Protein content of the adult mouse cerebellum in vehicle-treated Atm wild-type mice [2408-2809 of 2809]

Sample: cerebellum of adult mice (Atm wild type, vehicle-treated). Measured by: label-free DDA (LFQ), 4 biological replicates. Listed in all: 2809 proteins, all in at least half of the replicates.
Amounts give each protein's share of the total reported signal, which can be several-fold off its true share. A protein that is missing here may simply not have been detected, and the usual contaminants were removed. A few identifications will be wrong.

gene,protein_id,name,share (ppm),detected_in
Srp68,Q8BMA6,Signal recognition particle subunit SRP68,29,4/4
Eif2a,Q8BJW6,Eukaryotic translation initiation factor 2A,29,3/4
Arfip1,G5E8V9,Arfaptin-1,29,4/4
Erc2,Q6PH08,ERC protein 2,29,3/4
Cdh13,Q9WTR5,Cadherin-13,29,3/4
Exoc7,O35250,Exocyst complex component 7,29,4/4
Pptc7,Q6NVE9,Protein phosphatase PTC7 homolog,29,3/4
Slc25a20,Q9Z2Z6,Mitochondrial carnitine/acylcarnitine carrier protein,29,4/4
Nudcd3,Q8R1N4,NudC domain-containing protein 3,29,4/4
Stag1,Q9D3E6,Cohesin subunit SA-1,29,3/4
Limch1,Q3UH68,LIM and calponin homology domains-containing protein 1,29,4/4
Mtdh,Q80WJ7,Protein LYRIC,29,4/4
Ppm1f,Q8CGA0,Protein phosphatase 1F,29,4/4
Ppp6r1,Q7TSI3,Serine/threonine-protein phosphatase 6 regulatory subunit 1,29,2/4
Hspg2,Q05793,Basement membrane-specific heparan sulfate proteoglycan core protein,29,4/4
Bcs1l,Q9CZP5,Mitochondrial chaperone BCS1,29,4/4
Stat5b/Stat5a,P42232,Signal transducer and activator of transcription 5B,29,4/4
Cd44,P15379,CD44 antigen,29,3/4
Ctnnd1,P30999,Catenin delta-1,29,3/4
Igbp1,Q61249,Immunoglobulin-binding protein 1,29,4/4
Usp46/Usp12,P62069,Ubiquitin carboxyl-terminal hydrolase 46,29,3/4
Pmpcb,Q9CXT8,Mitochondrial-processing peptidase subunit beta,29,4/4
Selenof,Q9ERR7,Selenoprotein F,29,3/4
Rab4b,Q91ZR1,Ras-related protein Rab-4B,28,4/4
Prpf31,Q8CCF0,U4/U6 small nuclear ribonucleoprotein Prp31,28,4/4
Paip1,Q8VE62,Polyadenylate-binding protein-interacting protein 1,28,4/4
Mycbp,Q9EQS3,c-Myc-binding protein,28,4/4
Ttll12,Q3UDE2,Tubulin--tyrosine ligase-like protein 12,28,4/4
Haghl,Q9DB32,Hydroxyacylglutathione hydrolase-like protein,28,4/4
Apod,P51910,Apolipoprotein D,28,4/4
Pnn,O35691,Pinin,28,4/4
Vcpip1,Q8CDG3,Deubiquitinating protein VCPIP1,28,4/4
Pdxdc1,Q99K01,Pyridoxal-dependent decarboxylase domain-containing protein 1,28,3/4
Mtor,Q9JLN9,Serine/threonine-protein kinase mTOR,28,4/4
Nolc1,E9Q5C9,Nucleolar and coiled-body phosphoprotein 1,28,3/4
Sec24b,Q80ZX0,Sec24b protein,28,4/4
Mvp,Q9EQK5,Major vault protein,28,4/4
Gstm7,Q80W21,Glutathione S-transferase Mu 7,28,4/4
Cpped1,Q8BFS6,Serine/threonine-protein phosphatase CPPED1,28,2/4
Trappc4,Q9ES56,Trafficking protein particle complex subunit 4,28,3/4
Q8VE95,Q8VE95,UPF0598 protein C8orf82 homolog,28,3/4
Mink1,Q9JM52,Misshapen-like kinase 1,28,4/4
Osbpl6,Q8BXR9,Oxysterol-binding protein-related protein 6,28,4/4
Eif3k,Q9DBZ5,Eukaryotic translation initiation factor 3 subunit K,28,2/4
Lactb2,Q99KR3,Endoribonuclease LACTB2,27,3/4
Pls1,Q3V0K9,Plastin-1,27,4/4
Isyna1,Q9JHU9,Inositol-3-phosphate synthase 1,27,4/4
Tns3,Q5SSZ5,Tensin-3,27,3/4
Cad,B2RQC6,Multifunctional protein CAD,27,3/4
Ndufaf2,Q59J78,NADH dehydrogenase [ubiquinone] 1 alpha subcomplex assembly factor 2,27,4/4
Tmem11,Q8BK08,"Transmembrane protein 11, mitochondrial",27,4/4
Ankfy1,Q810B6,Rabankyrin-5,27,4/4
Rims4,P60191,Regulating synaptic membrane exocytosis protein 4,27,4/4
Exoc5,Q3TPX4,Exocyst complex component 5,27,4/4
Xpo5,Q924C1,Exportin-5,27,4/4
Lemd3,Q9WU40,Inner nuclear membrane protein Man1,27,2/4
Zyx,Q62523,Zyxin,27,2/4
Pla2g7,Q60963,Platelet-activating factor acetylhydrolase,27,3/4
Tagln2,Q9WVA4,Transgelin-2,27,3/4
Srrm1,Q52KI8,Serine/arginine repetitive matrix protein 1,26,2/4
Stxbp3,Q60770,Syntaxin-binding protein 3,26,4/4
Nrbp2,Q91V36,Nuclear receptor-binding protein 2,26,4/4
Sdcbp,O08992,Syntenin-1,26,4/4
Eif3f,Q9DCH4,Eukaryotic translation initiation factor 3 subunit F,26,2/4
Vps37c,Q8R105,Vacuolar protein sorting-associated protein 37C,26,3/4
Nrbp1,Q99J45,Nuclear receptor-binding protein,26,4/4
Ppfia2,Q8BSS9,Liprin-alpha-2,26,2/4
Maged1,Q9QYH6,Melanoma-associated antigen D1,26,2/4
Mindy2,Q6PDI6,Ubiquitin carboxyl-terminal hydrolase MINDY-2,26,2/4
Eif3d,O70194,Eukaryotic translation initiation factor 3 subunit D,26,3/4
Pde1c,Q64338,"Dual specificity calcium/calmodulin-dependent 3',5'-cyclic nucleotide phosphodiesterase 1C",26,3/4
Ublcp1,Q8BGR9,Ubiquitin-like domain-containing CTD phosphatase 1,26,3/4
Galm,Q8K157,Galactose mutarotase,26,3/4
Mocs3,A2BDX3,Adenylyltransferase and sulfurtransferase MOCS3,26,2/4
Slc25a23,Q6GQS1,Mitochondrial adenyl nucleotide antiporter SLC25A23,26,2/4
Ap3s2,Q8BSZ2,AP-3 complex subunit sigma-2,25,3/4
Stk24,Q99KH8,Serine/threonine-protein kinase 24,25,2/4
Tm9sf3,Q9ET30,Transmembrane 9 superfamily member 3,25,3/4
Naga,Q9QWR8,Alpha-N-acetylgalactosaminidase,25,3/4
Arfip2,Q8K221,Arfaptin-2,25,2/4
Ppp6r3,Q922D4,Serine/threonine-protein phosphatase 6 regulatory subunit 3,25,3/4
Emb,P21995,Embigin,25,3/4
Htra2,Q9JIY5,"Serine protease HTRA2, mitochondrial",25,2/4
Nudt5,Q9JKX6,ADP-sugar pyrophosphatase,25,4/4
Fam120c,Q8C3F2,Constitutive coactivator of PPAR-gamma-like protein 2,25,3/4
Epn3,Q91W69,Epsin-3,25,3/4
Otud7b,B2RUR8,OTU domain-containing protein 7B,25,3/4
Osbpl8,B9EJ86,Oxysterol-binding protein-related protein 8,25,3/4
Srsf5,O35326,Serine/arginine-rich splicing factor 5,25,3/4
Mboat7,Q8CHK3,Membrane-bound acylglycerophosphatidylinositol O-acyltransferase MBOAT7,24,3/4
Chmp3,Q9CQ10,Charged multivesicular body protein 3,24,3/4
Ptpns1,Q2M4I8,Tyrosine-protein phosphatase non-receptor type substrate 1,24,2/4
Vps13a,Q5H8C4,Intermembrane lipid transfer protein VPS13A,24,4/4
Mtch1,Q791T5,Mitochondrial carrier homolog 1,24,4/4
Nap1l5,Q9JJF0,Nucleosome assembly protein 1-like 5,24,2/4
Plekhb1,Q9QYE9,Pleckstrin homology domain-containing family B member 1,24,2/4
Fgf12,P61329,Fibroblast growth factor 12,24,2/4
Supv3l1,Q80YD1,"ATP-dependent RNA helicase SUPV3L1, mitochondrial",24,3/4
Inpp5j,P59644,"Phosphatidylinositol 4,5-bisphosphate 5-phosphatase A",24,2/4
Bcl2l1,Q64373,Bcl-2-like protein 1,24,3/4
Cfap36,Q8C6E0,Cilia- and flagella-associated protein 36,24,3/4
Frmd5,Q6P5H6,FERM domain-containing protein 5,23,4/4
Phkb,Q7TSH2,Phosphorylase b kinase regulatory subunit beta,23,2/4
Stx16,Q8BVI5,Syntaxin-16,23,3/4
Ganc,Q5DU67,MFLJ00088 protein,23,4/4
Dctn6,Q9WUB4,Dynactin subunit 6,23,2/4
Lman1,Q9D0F3,Protein ERGIC-53,23,3/4
Dpp7,Q9ET22,Dipeptidyl peptidase 2,23,4/4
Plcg1,Q62077,"1-phosphatidylinositol 4,5-bisphosphate phosphodiesterase gamma-1",23,3/4
Psph,Q99LS3,Phosphoserine phosphatase,23,4/4
Psme3,P61290,Proteasome activator complex subunit 3,23,2/4
Ncln,Q8VCM8,BOS complex subunit NCLN,23,3/4
Ero1a,Q8R180,ERO1-like protein alpha,23,3/4
Arhgef12,Q8R4H2,Rho guanine nucleotide exchange factor 12,23,3/4
Btf3,Q64152,Transcription factor BTF3,23,2/4
Uap1l1,Q3TW96,UDP-N-acetylhexosamine pyrophosphorylase-like protein 1,23,4/4
Get4,Q9D1H7,Golgi to ER traffic protein 4 homolog,23,2/4
Htt,P42859,Huntingtin,23,3/4
Rpl14,Q9CR57,Large ribosomal subunit protein eL14,22,4/4
Bcar1,Q61140,Breast cancer anti-estrogen resistance protein 1,22,2/4
Cnksr2,Q80YA9,Connector enhancer of kinase suppressor of ras 2,22,2/4
Trpm3,J9SQF3,Transient receptor potential cation channel subfamily M member 3,22,3/4
Tbc1d15,Q9CXF4,TBC1 domain family member 15,22,3/4
Spag1,Q80ZX8,Sperm-associated antigen 1,22,3/4
Nherf2,Q9JHL1,Na(+)/H(+) exchange regulatory cofactor NHE-RF2,22,4/4
Ctnnbl1,Q9CWL8,Beta-catenin-like protein 1,22,3/4
Supt16h,Q920B9,FACT complex subunit SPT16,22,4/4
Cnnm1,Q0GA42,Metal transporter CNNM1,22,3/4
Pef1,Q8BFY6,Peflin,22,2/4
Ipcef1,Q5DU31,Interactor protein for cytohesin exchange factors 1,22,2/4
Dhrs7,Q9CXR1,Dehydrogenase/reductase SDR family member 7,22,2/4
Gmppb,Q8BTZ7,Mannose-1-phosphate guanylyltransferase catalytic subunit beta,22,2/4
Aldh3b1,Q80VQ0,Aldehyde dehydrogenase family 3 member B1,21,2/4
Ylpm1,Q9R0I7,YLP motif-containing protein 1,21,3/4
Ctsl,P06797,Procathepsin L,21,2/4
Rbp1,Q00915,Retinol-binding protein 1,21,2/4
Atp9a,O70228,Probable phospholipid-transporting ATPase IIA,21,4/4
Rims3,Q80U57,Regulating synaptic membrane exocytosis protein 3,21,3/4
Bckdk,O55028,Branched-chain alpha-ketoacid dehydrogenase kinase,21,3/4
Clstn1,Q9EPL2,Calsyntenin-1,21,3/4
Atg2b,Q80XK6,Autophagy-related protein 2 homolog B,21,3/4
Rbm8a,Q9CWZ3,RNA-binding protein 8A,21,3/4
Atp2b4,Q6Q477,Plasma membrane calcium-transporting ATPase 4,21,4/4
Tbl1xr1/Tbl1x,Q8BHJ5,F-box-like/WD repeat-containing protein TBL1XR1,21,2/4
Gga1,Q8R0H9,ADP-ribosylation factor-binding protein GGA1,20,3/4
Tnpo2,Q99LG2,Transportin-2,20,3/4
Tecr,Q9CY27,Very-long-chain enoyl-CoA reductase,20,2/4
Ca7,Q9ERQ8,Carbonic anhydrase 7,20,2/4
Arpin,Q9D0A3,Arpin,20,2/4
Ighm,P01872,Immunoglobulin heavy constant mu,20,4/4
Gabrb3,P63080,Gamma-aminobutyric acid receptor subunit beta-3,20,2/4
Bag4,Q8CI61,BAG family molecular chaperone regulator 4,20,3/4
Nup155,Q99P88,Nuclear pore complex protein Nup155,20,3/4
Srp14,P16254,Signal recognition particle 14 kDa protein,20,2/4
Vti1b,O88384,Vesicle transport through interaction with t-SNAREs homolog 1B,20,2/4
Brox,Q8K2Q7,BRO1 domain-containing protein BROX,19,2/4
Rgs7bp,Q8BQP9,Regulator of G-protein signaling 7-binding protein,19,2/4
Elp2,Q91WG4,Elongator complex protein 2,19,3/4
Nptxr,Q99J85,Neuronal pentraxin receptor,19,4/4
Terf2ip,Q91VL8,Telomeric repeat-binding factor 2-interacting protein 1,19,3/4
Lpgat1,Q91YX5,Acyl-CoA:lysophosphatidylglycerol acyltransferase 1,19,2/4
Tbcel,Q8C5W3,Tubulin-specific chaperone cofactor E-like protein,19,2/4
Necab2,Q91ZP9,N-terminal EF-hand calcium-binding protein 2,19,3/4
Tpmt,O55060,Thiopurine S-methyltransferase,19,3/4
Gm45808,A0A1B0GSH8,Predicted gene 45808,19,3/4
Isca1,Q9D924,"Iron-sulfur cluster assembly 1 homolog, mitochondrial",19,2/4
Ttc9,Q3V038,Tetratricopeptide repeat protein 9A,19,2/4
Pitpnb,P53811,Phosphatidylinositol transfer protein beta isoform,19,2/4
Plxna4,Q80UG2,Plexin-A4,19,4/4
Akt2,Q60823,RAC-beta serine/threonine-protein kinase,19,2/4
Abraxas2,Q3TCJ1,BRISC complex subunit Abraxas 2,19,2/4
Fam169a,Q5XG69,Soluble lamin-associated protein of 75 kDa,19,3/4
Magi2,Q9WVQ1,"Membrane-associated guanylate kinase, WW and PDZ domain-containing protein 2",18,4/4
Tp53bp1,P70399,TP53-binding protein 1,18,4/4
Ctif,Q6PEE2,CBP80/20-dependent translation initiation factor,18,2/4
Map2k2,Q63932,Dual specificity mitogen-activated protein kinase kinase 2,18,2/4
Cda,P56389,Cytidine deaminase,18,2/4
Olfm1,O88998,Noelin,18,2/4
H1f10,Q80ZM5,"H1 histone family, member X",18,2/4
Itm2c,Q91VK4,Integral membrane protein 2C,18,2/4
Ecpas,Q6PDI5,Proteasome adapter and scaffold protein ECM29,18,3/4
Ddx23,D3Z0M9,RNA helicase,18,2/4
Svop,Q8BFT9,Synaptic vesicle 2-related protein,18,2/4
Arfgef3,Q3UGY8,Brefeldin A-inhibited guanine nucleotide-exchange protein 3,18,3/4
Ap3s1,Q9DCR2,AP-3 complex subunit sigma-1,18,4/4
Folh1,O35409,Glutamate carboxypeptidase 2,18,3/4
Babam1,Q3UI43,BRISC and BRCA1-A complex member 1,18,2/4
Pts,Q9R1Z7,6-pyruvoyl tetrahydrobiopterin synthase,17,2/4
Trappc10,Q3TLI0,Trafficking protein particle complex subunit 10,17,2/4
Gucy1b1,O54865,Guanylate cyclase soluble subunit beta-1,17,2/4
Dtd1,Q9DD18,D-aminoacyl-tRNA deacylase 1,17,2/4
Mia3,Q8BI84,Transport and Golgi organization protein 1 homolog,17,3/4
Dus3l,Q91XI1,tRNA-dihydrouridine(47) synthase [NAD(P)(+)]-like,17,2/4
Homer1,Q9Z2Y3,Homer protein homolog 1,17,2/4
Rell2,Q8BRJ3,RELT-like protein 2,17,2/4
Cwc15,Q9JHS9,Spliceosome-associated protein CWC15 homolog,17,2/4
Cyb5r1,Q9DB73,NADH-cytochrome b5 reductase 1,17,2/4
Cmbl,Q8R1G2,Carboxymethylenebutenolidase homolog,17,2/4
Ocrl,Q6NVF0,Inositol polyphosphate 5-phosphatase OCRL,17,2/4
Fbxo41,Q6NS60,F-box only protein 41,17,2/4
Lamtor1,Q9CQ22,Ragulator complex protein LAMTOR1,16,2/4
Nasp,Q99MD9,Nuclear autoantigenic sperm protein,16,2/4
Sbds,P70122,Ribosome maturation protein SBDS,16,2/4
Rpl21,O09167,Large ribosomal subunit protein eL21,16,2/4
Vps11,Q91W86,Vacuolar protein sorting-associated protein 11 homolog,16,2/4
Ppm1l,Q8BHN0,Protein phosphatase 1L,16,4/4
Pnkd,Q69ZP3,Probable thioesterase PNKD,16,2/4
Bltp3b,A2RSJ4,Bridge-like lipid transfer protein family member 3B,16,2/4
Selenoo,Q9DBC0,"Protein adenylyltransferase SelO, mitochondrial",16,2/4
Ampd3,O08739,AMP deaminase 3,16,3/4
Pds5b,Q4VA53,Sister chromatid cohesion protein PDS5 homolog B,16,3/4
Vps53,Q8CCB4,Vacuolar protein sorting-associated protein 53 homolog,16,2/4
Emc7,Q9EP72,Endoplasmic reticulum membrane protein complex subunit 7,16,2/4
Eipr1,Q8K0G5,EARP and GARP complex-interacting protein 1,16,2/4
RtcA,Q9D7H3,RNA 3'-terminal phosphate cyclase,16,3/4
Ntrk2,P15209,BDNF/NT-3 growth factors receptor,16,2/4
Qars1,Q8BML9,Glutamine--tRNA ligase,16,2/4
Kcnk1,O08581,Potassium channel subfamily K member 1,15,2/4
Cnot1,Q6ZQ08,CCR4-NOT transcription complex subunit 1,15,3/4
Gba2,Q69ZF3,Non-lysosomal glucosylceramidase,15,2/4
Pcyt1a,P49586,Choline-phosphate cytidylyltransferase A,15,2/4
Crtc1,Q68ED7,CREB-regulated transcription coactivator 1,15,2/4
Tdrkh,Q80VL1,Tudor and KH domain-containing protein,15,2/4
Kif3b,Q61771,Kinesin-like protein KIF3B,15,2/4
Dkc1,Q9ESX5,H/ACA ribonucleoprotein complex subunit DKC1,15,2/4
Fbxo22,Q78JE5,F-box only protein 22,15,4/4
Strada,Q3UUJ4,STE20-related kinase adapter protein alpha,15,3/4
Man2c1,Q91W89,Alpha-mannosidase 2C1,14,3/4
Pdlim5,Q8CI51,PDZ and LIM domain protein 5,14,2/4
Pcbd2,Q9CZL5,Pterin-4-alpha-carbinolamine dehydratase 2,14,4/4
Snap29,Q9ERB0,Synaptosomal-associated protein 29,14,2/4
Necap2,Q9D1J1,Adaptin ear-binding coat-associated protein 2,14,2/4
Drg1,P32233,Developmentally-regulated GTP-binding protein 1,14,4/4
Xkr7,Q5GH64,XK-related protein 7,14,2/4
Atl3,Q91YH5,Atlastin-3,14,4/4
Chm,Q9QXG2,Rab proteins geranylgeranyltransferase component A 1,14,2/4
Ca14,Q9WVT6,Carbonic anhydrase 14,14,4/4
Clasp1,E9Q6L0,CLIP-associating protein 1,14,2/4
Coasy,Q9DBL7,Bifunctional coenzyme A synthase,14,2/4
Synpr,Q8BGN8,Synaptoporin,14,2/4
Top2b,Q64511,DNA topoisomerase 2-beta,14,4/4
Sun2,Q8BJS4,SUN domain-containing protein 2,14,4/4
Eef1e1,Q9D1M4,Eukaryotic translation elongation factor 1 epsilon-1,14,2/4
Numbl,O08919,Numb-like protein,14,2/4
Trappc9,Q3U0M1,Trafficking protein particle complex subunit 9,14,2/4
Prex2,Q3LAC4,"Phosphatidylinositol 3,4,5-trisphosphate-dependent Rac exchanger 2 protein",14,3/4
Sugp2,Q8CH09,SURP and G-patch domain-containing protein 2,14,2/4
Sort1,Q6PHU5,Sortilin,14,2/4
Srp9,P49962,Signal recognition particle 9 kDa protein,14,2/4
Yars2,Q8BYL4,"Tyrosine--tRNA ligase, mitochondrial",13,3/4
Ubl4a,P21126,Ubiquitin-like protein 4A,13,2/4
Hmgb3,O54879,High mobility group protein B3,13,2/4
Hsd17b11,Q9EQ06,Estradiol 17-beta-dehydrogenase 11,13,2/4
Elmod1,Q3V1U8,ELMO domain-containing protein 1,13,4/4
Mix23,Q8R3Q6,Protein MIX23,13,2/4
Lrrfip1,Q3UZ39,Leucine-rich repeat flightless-interacting protein 1,13,2/4
Dusp15,Q8R4V2,Dual specificity protein phosphatase 15,13,2/4
Ate1,Q9Z2A5,Arginyl-tRNA--protein transferase 1,13,2/4
Camkk1,Q8VBY2,Calcium/calmodulin-dependent protein kinase kinase 1,13,2/4
Kpna1,Q60960,Importin subunit alpha-5,13,2/4
Wfs1,P56695,Wolframin,13,2/4
Ralyl,Q8BTF8,RNA-binding Raly-like protein,13,4/4
Exoc6b,A6H5Z3,Exocyst complex component 6B,13,2/4
Spcs2,Q9CYN2,Signal peptidase complex subunit 2,13,2/4
Jagn1,Q5XKN4,Protein jagunal homolog 1,13,2/4
Mrps23,Q8VE22,Small ribosomal subunit protein mS23,13,2/4
Spart,Q8R1X6,Spartin,12,2/4
Mcrip1,Q3UGS4,Mapk-regulated corepressor-interacting protein 1,12,2/4
Slc25a10,Q9QZD8,Mitochondrial dicarboxylate carrier,12,4/4
Iglon5,Q8HW98,IgLON family member 5,12,2/4
Smarcd1,Q61466,SWI/SNF-related matrix-associated actin-dependent regulator of chromatin subfamily D member 1,12,2/4
Nudcd1,Q6PIP5,NudC domain-containing protein 1,12,2/4
Snrpd1,P62315,Small nuclear ribonucleoprotein Sm D1,12,2/4
Txndc9,Q9CQ79,Thioredoxin domain-containing protein 9,12,2/4
Msh2,P43247,DNA mismatch repair protein Msh2,12,2/4
Pgm2,Q7TSV4,Phosphopentomutase,12,2/4
Eif5,P59325,Eukaryotic translation initiation factor 5,12,4/4
Ogfr,Q99PG2,Opioid growth factor receptor,12,4/4
Efnb2,P52800,Ephrin-B2,12,2/4
Ric8a,Q3TIR3,Chaperone Ric-8A,12,2/4
Fcsk,Q7TMC8,L-fucose kinase,12,2/4
Tbc1d9b,Q5SVR0,TBC1 domain family member 9B,12,2/4
Urod,P70697,Uroporphyrinogen decarboxylase,12,2/4
Gamt,O35969,Guanidinoacetate N-methyltransferase,12,2/4
Vldlr,P98156,Very low-density lipoprotein receptor,12,3/4
Oga,Q9EQQ9,Protein O-GlcNAcase,12,2/4
Mb,P04247,Myoglobin,12,3/4
Syngap1,F6SEU4,Ras/Rap GTPase-activating protein SynGAP,12,2/4
Aida,Q8C4Q6,"Axin interactor, dorsalization-associated protein",11,2/4
Q8C3W1,Q8C3W1,Uncharacterized protein C1orf198 homolog,11,2/4
Gmds,Q8K0C9,"GDP-mannose 4,6 dehydratase",11,2/4
Adgrl3,Q80TS3,Adhesion G protein-coupled receptor L3,11,3/4
Yif1b,Q9CX30,Protein YIF1B,11,2/4
Smarcb1,Q9Z0H3,SWI/SNF-related matrix-associated actin-dependent regulator of chromatin subfamily B member 1,11,2/4
Prpf6,Q91YR7,Pre-mRNA-processing factor 6,11,2/4
Snrk,Q8VDU5,SNF-related serine/threonine-protein kinase,11,2/4
Nup98,Q6PFD9,Nuclear pore complex protein Nup98-Nup96,11,2/4
Sema4d,O09126,Semaphorin-4D,11,3/4
Nup54,Q8BTS4,Nuclear pore complex protein Nup54,11,2/4
Cds1,P98191,Phosphatidate cytidylyltransferase 1,11,2/4
Git2,Q9JLQ2,ARF GTPase-activating protein GIT2,11,2/4
Iba57,Q8CAK1,"Iron-sulfur cluster assembly factor IBA57, mitochondrial",11,2/4
Crbn,Q8C7D2,Protein cereblon,11,2/4
Lgi4,Q8K1S1,Leucine-rich repeat LGI family member 4,11,2/4
Sec16a,E9QAT4,Protein transport protein Sec16A,11,2/4
Pak3,Q61036,Serine/threonine-protein kinase PAK 3,11,2/4
Mup6/Mup18/Mup17/…,P02762,Major urinary protein 6,10,2/4
Ncbp2,Q9CQ49,Nuclear cap-binding protein subunit 2,10,2/4
Taok2,Q6ZQ29,Serine/threonine-protein kinase TAO2,10,2/4
Igkc,P01837,Immunoglobulin kappa constant,10,2/4
Nt5m,Q8VCE6,"5'(3')-deoxyribonucleotidase, mitochondrial",10,3/4
Camsap3,Q80VC9,Calmodulin-regulated spectrin-associated protein 3,10,2/4
Mrps27,Q8BK72,Small ribosomal subunit protein mS27,10,2/4
Sel1l,Q9Z2G6,Protein sel-1 homolog 1,10,2/4
Ces1c,P23953,Carboxylesterase 1C,10,4/4
Flii,Q9JJ28,Protein flightless-1 homolog,10,2/4
Ppp1r12c,Q3UMT1,Protein phosphatase 1 regulatory subunit 12C,10,2/4
Zmat2,Q9CPW7,Zinc finger matrin-type protein 2,10,2/4
Sqstm1,Q64337,Sequestosome-1,10,2/4
Bcat2,O35855,"Branched-chain-amino-acid aminotransferase, mitochondrial",10,4/4
Fbxo7,Q3U7U3,F-box only protein 7,9.9,2/4
Irf2bpl,Q8K3X4,Probable E3 ubiquitin-protein ligase IRF2BPL,9.8,2/4
Triap1,Q9D8Z2,TP53-regulated inhibitor of apoptosis 1,9.8,2/4
Lama1,P19137,Laminin subunit alpha-1,9.6,4/4
Timm10b,Q9WV96,Mitochondrial import inner membrane translocase subunit Tim10 B,9.5,3/4
Snrpe,P62305,Small nuclear ribonucleoprotein E,9.5,2/4
Arl6,O88848,ADP-ribosylation factor-like protein 6,9.4,2/4
Gmpr,Q9DCZ1,GMP reductase 1,9.3,2/4
Clstn3,Q99JH7,Calsyntenin-3,9.2,2/4
Pde12,Q3TIU4,"2',5'-phosphodiesterase 12",9.2,2/4
Mrpl40,Q9Z2Q5,Large ribosomal subunit protein mL40,9.2,2/4
Plppr4,Q7TME0,Phospholipid phosphatase-related protein type 4,9.2,2/4
Cmtm4,Q8CJ61,CKLF-like MARVEL transmembrane domain-containing protein 4,9.2,2/4
Ifit3,Q64345,Interferon-induced protein with tetratricopeptide repeats 3,9.1,2/4
Ppp1r16b,Q8VHQ3,Protein phosphatase 1 regulatory inhibitor subunit 16B,9.1,2/4
Itih3,Q61704,Inter-alpha-trypsin inhibitor heavy chain H3,8.9,2/4
Map1s,Q8C052,Microtubule-associated protein 1S,8.9,2/4
Tgm2,P21981,Protein-glutamine gamma-glutamyltransferase 2,8.9,2/4
Pdpk1,Q9Z2A0,3-phosphoinositide-dependent protein kinase 1,8.9,2/4
Cryab,P23927,Alpha-crystallin B chain,8.9,4/4
Eif5b,Q05D44,Eukaryotic translation initiation factor 5B,8.8,2/4
Lsm14a,Q8K2F8,Protein LSM14 homolog A,8.8,2/4
Abcf3,Q8K268,ATP-binding cassette sub-family F member 3,8.7,2/4
Bicd2,Q921C5,Protein bicaudal D homolog 2,8.7,2/4
F3,P20352,Tissue factor,8.7,2/4
Mcam,Q8R2Y2,Cell surface glycoprotein MUC18,8.6,2/4
Tcerg1,Q8CGF7,Transcription elongation regulator 1,8.6,2/4
Hebp2,Q9WU63,Heme-binding protein 2,8.6,2/4
Atpaf1,Q811I0,ATP synthase mitochondrial F1 complex assembly factor 1,8.5,2/4
Ppp1r12b,Q8BG95,Protein phosphatase 1 regulatory subunit 12B,8.4,2/4
Serpinc1,P32261,Antithrombin-III,8.4,2/4
Ubac1,Q8VDI7,Ubiquitin-associated domain-containing protein 1,8.3,4/4
Slc43a2,Q8CGA3,Large neutral amino acids transporter small subunit 4,8.2,2/4
Cnot3,Q8K0V4,CCR4-NOT transcription complex subunit 3,8.2,2/4
Pitpnm2,Q6ZPQ6,Membrane-associated phosphatidylinositol transfer protein 2,8,2/4
Tbcd,Q8BYA0,Tubulin-specific chaperone D,7.8,2/4
Dlgap4,B1AZP2,Disks large-associated protein 4,7.8,4/4
Acaca,Q5SWU9,Acetyl-CoA carboxylase 1,7.8,2/4
Prp4k,Q61136,Serine/threonine-protein kinase PRP4 homolog,7.7,2/4
Dpp8,Q80YA7,Dipeptidyl peptidase 8,7.7,2/4
Ube2d3,P61079,Ubiquitin-conjugating enzyme E2 D3,7.7,4/4
Plekho2,Q8K124,Pleckstrin homology domain-containing family O member 2,7.6,4/4
Mon2,Q80TL7,Protein MON2 homolog,7.4,2/4
Rmdn1,Q9DCV4,Regulator of microtubule dynamics protein 1,7.3,2/4
Cpsf7,Q8BTV2,Cleavage and polyadenylation specificity factor subunit 7,7.3,2/4
Abcb1a,P21447,ATP-dependent translocase ABCB1,7.3,4/4
Ahnak,E9Q616,AHNAK nucleoprotein,7.2,4/4
Mctp1,E9PV86,Multiple C2 and transmembrane domain-containing protein 1,7.2,2/4
Taok1,Q5F2E8,Serine/threonine-protein kinase TAO1,7.1,4/4
Nup133,Q8R0G9,Nuclear pore complex protein Nup133,7.1,2/4
Srp72,F8VQC1,Signal recognition particle subunit SRP72,7,4/4
Babam2,Q8K3W0,BRISC and BRCA1-A complex member 2,6.9,4/4
Ubl7,Q91W67,Ubiquitin-like protein 7,6.9,2/4
Ctsa,P16675,Lysosomal protective protein,6.8,4/4
Sdhc,Q9CZB0,"Succinate dehydrogenase cytochrome b560 subunit, mitochondrial",6.8,2/4
Prkcd,P28867,Protein kinase C delta type,6.7,2/4
Hypk,Q9CR41,Huntingtin-interacting protein K,6.7,2/4
Trim9,Q8C7M3,E3 ubiquitin-protein ligase TRIM9,6.7,2/4
Tbc1d10b,Q8BHL3,TBC1 domain family member 10B,6.5,2/4
Sympk,Q80X82,Symplekin,6.4,2/4
Ankrd34a,B2RW11,Ankyrin repeat domain 34A,6.4,2/4
Grik2,P39087,"Glutamate receptor ionotropic, kainate 2",6.1,4/4
Kyat1,Q8BTY1,Kynurenine--oxoglutarate transaminase 1,6.1,2/4
Atp6ap1,Q9R1Q9,V-type proton ATPase subunit S1,6,2/4
Arfgef2,A2A5R2,Brefeldin A-inhibited guanine nucleotide-exchange protein 2,5.7,3/4
Gstm2/Gstm4,P15626,Glutathione S-transferase Mu 2,5.6,4/4
Esyt2,Q3TZZ7,Extended synaptotagmin-2,5.3,4/4
Tm9sf4,Q8BH24,Transmembrane 9 superfamily member 4,5.1,2/4
Iqsec3,Q3TES0,IQ motif and SEC7 domain-containing protein 3,5.1,4/4
Cutc,Q9D8X1,Copper homeostasis protein cutC homolog,5.1,2/4
Cdk16,Q04735,Cyclin-dependent kinase 16,4.8,2/4
Vps33b,P59016,Vacuolar protein sorting-associated protein 33B,4.8,4/4
Ezr,P26040,Ezrin,4.7,2/4
Rell1,Q8K2J7,RELT-like protein 1,4.6,3/4
Wdr11,Q8K1X1,WD repeat-containing protein 11,4.4,2/4
Tuba3a,P05214,Tubulin alpha-3 chain,3.7,2/4
Capn1,O35350,Calpain-1 catalytic subunit,3.5,2/4
Dab2ip,Q3UHC7,Disabled homolog 2-interacting protein,3.4,3/4
Tmem33,Q9CR67,Transmembrane protein 33,2.9,3/4
Hectd3,Q3U487,E3 ubiquitin-protein ligase HECTD3,2,2/4
Slc12a6,Q924N4,Solute carrier family 12 member 6,1.6,4/4
Arhgap23,Q69ZH9,Rho GTPase-activating protein 23,1.4,3/4